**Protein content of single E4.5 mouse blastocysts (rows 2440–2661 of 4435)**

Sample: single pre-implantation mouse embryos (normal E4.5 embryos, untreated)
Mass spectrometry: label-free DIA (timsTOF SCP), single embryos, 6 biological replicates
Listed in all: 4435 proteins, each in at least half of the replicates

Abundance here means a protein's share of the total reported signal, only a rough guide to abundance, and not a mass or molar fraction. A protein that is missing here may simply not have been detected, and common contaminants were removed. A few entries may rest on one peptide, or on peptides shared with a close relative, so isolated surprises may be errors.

| Symbol | Amount (ppm) |
| --- | --- |
| Palm3 | 48 |
| Gstm2 | 48 |
| Pelo | 48 |
| Itgav | 47 |
| Mia2 | 47 |
| Proser2 | 47 |
| Glmp | 47 |
| Nexn | 47 |
| Gys1 | 47 |
| Zfr | 47 |
| Clpb | 47 |
| Coq3 | 47 |
| Chmp1a | 47 |
| Hikeshi | 47 |
| Osbp | 47 |
| Cox7a2l | 47 |
| Ufl1 | 47 |
| Pom121 | 47 |
| Acox3 | 47 |
| Serhl | 47 |
| Lancl1 | 47 |
| Pole3 | 47 |
| Lzic | 47 |
| Matn2 | 47 |
| Pex5 | 47 |
| Ndufa6 | 46 |
| Rpp30 | 46 |
| Slmap | 46 |
| Tcf20 | 46 |
| Cwf19l1 | 46 |
| Prim1 | 46 |
| Casc3 | 46 |
| Wdr75 | 46 |
| Sgpp1 | 46 |
| Cops2 | 46 |
| Yipf4 | 46 |
| Frs2 | 46 |
| Itsn2 | 46 |
| Aco1 | 46 |
| Nxf1 | 46 |
| Steep1 | 46 |
| Mettl1 | 46 |
| Ncbp1 | 46 |
| Usp9x | 46 |
| Gpaa1 | 46 |
| Vti1a | 46 |
| Fxr2 | 46 |
| Fam136a | 46 |
| Gla | 46 |
| Plod3 | 46 |
| Prrc1 | 46 |
| Ppp4r3a | 46 |
| Plekhf2 | 46 |
| Gstp3 | 46 |
| Sacs | 46 |
| Rrm1 | 46 |
| Fam234a | 46 |
| Lysmd2 | 46 |
| Ddx19a | 46 |
| Ccdc51 | 46 |
| Gga1 | 46 |
| Ylpm1 | 46 |
| Sco2 | 45 |
| Aarsd1 | 45 |
| Ppme1 | 45 |
| Nol8 | 45 |
| Srfbp1 | 45 |
| Pcmt1 | 45 |
| Mrpl32 | 45 |
| FAM120A | 45 |
| Twf2 | 45 |
| Degs1 | 45 |
| Ppie | 45 |
| Bcl2l1 | 45 |
| Anp32a | 45 |
| Ankhd1 | 45 |
| Fam114a2 | 45 |
| Txndc9 | 45 |
| Rcn3 | 45 |
| Dpm3 | 45 |
| Tbrg4 | 45 |
| Dis3l2 | 45 |
| Mga | 45 |
| Gpa33 | 45 |
| Pold3 | 45 |
| Tanc1 | 45 |
| Scarb2 | 45 |
| Amn | 45 |
| Scaf11 | 44 |
| Abhd11 | 44 |
| Mlf2 | 44 |
| Gtf2b | 44 |
| Purb | 44 |
| Ublcp1 | 44 |
| Pwp1 | 44 |
| Rnf20 | 44 |
| Tmed7 | 44 |
| Mrps33 | 44 |
| C130073F10Rik | 44 |
| Tsr1 | 44 |
| Haus6 | 44 |
| Exosc1 | 44 |
| Sin3a | 44 |
| Dffa | 44 |
| Nudt2 | 44 |
| Cstf2t | 44 |
| Fn1 | 44 |
| Epn3 | 44 |
| Trmt2a | 44 |
| Mrpl55 | 44 |
| Prmt7 | 44 |
| Gm49416 | 44 |
| Raver1 | 44 |
| Sarg | 44 |
| Pdcd11 | 44 |
| Sirt1 | 44 |
| Washc2 | 44 |
| Ahcyl2 | 44 |
| Dr1 | 44 |
| Papola | 44 |
| Rcn1 | 44 |
| Fam25a | 44 |
| Ptgr2 | 44 |
| Mrps11 | 44 |
| Gtf2e2 | 44 |
| Acsm3 | 44 |
| Gpat3 | 44 |
| Rad21 | 43 |
| Dnah17 | 43 |
| Rbm28 | 43 |
| Mrfap1 | 43 |
| Ppp2r2d | 43 |
| Gle1 | 43 |
| Ppil4 | 43 |
| Oplah | 43 |
| Kat7 | 43 |
| Fdx2 | 43 |
| Ddx6 | 43 |
| Mrpl15 | 43 |
| Ercc3 | 43 |
| Setd3 | 43 |
| Nmrk1 | 43 |
| Prodh | 43 |
| Eif2b4 | 43 |
| Cdkn2aip | 43 |
| Stat5a | 43 |
| Lsm1 | 43 |
| Rap1gds1 | 43 |
| Fam76b | 43 |
| Oxa1l | 43 |
| Spcs1 | 43 |
| Ark2n | 43 |
| Vps72 | 43 |
| Nudcd1 | 43 |
| Otud4 | 43 |
| Iws1 | 43 |
| Wdr82 | 43 |
| Ncapg | 43 |
| Pus1 | 42 |
| Trappc2l | 42 |
| Pigk | 42 |
| Trip6 | 42 |
| Vars2 | 42 |
| Mcts1 | 42 |
| Ube4b | 42 |
| Ccdc127 | 42 |
| Bod1l | 42 |
| Ppil3 | 42 |
| Casp3 | 42 |
| Arid1a | 42 |
| Ndc1 | 42 |
| Psmg1 | 42 |
| Ankrd13a | 42 |
| Rfk | 42 |
| Wdhd1 | 42 |
| Rab3il1 | 42 |
| Scamp3 | 42 |
| Dkc1 | 42 |
| Sh3glb2 | 42 |
| Pfn2 | 41 |
| Dck | 41 |
| Nelfe | 41 |
| Acad8 | 41 |
| Msra | 41 |
| Polr1e | 41 |
| Dpf2 | 41 |
| B4galnt3 | 41 |
| Ndufs5 | 41 |
| Zc3h13 | 41 |
| Wdr55 | 41 |
| Csk | 41 |
| Rrm2 | 41 |
| Pcf11 | 41 |
| Tfeb | 41 |
| Cpsf1 | 41 |
| Mrpl4 | 41 |
| Ctsb | 41 |
| Dok1 | 41 |
| Eif2b1 | 41 |
| Tdrd3 | 41 |
| Mvk | 41 |
| Prkab1 | 41 |
| Qrich1 | 41 |
| Hmox2 | 41 |
| Atp6v1f | 41 |
| Rbm33 | 41 |
| Fyttd1 | 41 |
| Nudt4 | 41 |
| Psmd10 | 41 |
| Ccdc12 | 41 |
| Ttc9c | 41 |
| Mphosph6 | 41 |
| Mrpl19 | 41 |
| Dnajc24 | 41 |
| Map2k6 | 40 |
| Meaf6 | 40 |
| Commd3 | 40 |
| Nt5c3b | 40 |
| Smap2 | 40 |
| Dnph1 | 40 |
| Baz2a | 40 |
| Usp12 | 40 |